## SpaA-like prealbumin fold domain-containing protein (NVIE_030270) in Nitrososphaera viennensis [A0A060HLB2]

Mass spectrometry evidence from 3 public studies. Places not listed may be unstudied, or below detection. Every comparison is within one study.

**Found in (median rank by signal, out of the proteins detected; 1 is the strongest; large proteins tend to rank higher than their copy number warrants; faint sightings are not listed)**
cultured cells — #740 of 1100 (2 studies, 730 to 740)

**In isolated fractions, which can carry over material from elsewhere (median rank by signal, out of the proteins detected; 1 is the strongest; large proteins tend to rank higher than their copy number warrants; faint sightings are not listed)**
cultured cells, membranes — #140 of 530 (1 study)

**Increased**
Nitrososphaera viennensis strain EN76 cultures; 0.1 mM vs 2 mM inorganic carbon, with catalase: 1.5-fold (n=9)
Nitrososphaera viennensis strain EN76 cultures; 0 mM vs 0.25 mM inorganic carbon, with pyruvate: 1.7-fold (n=5)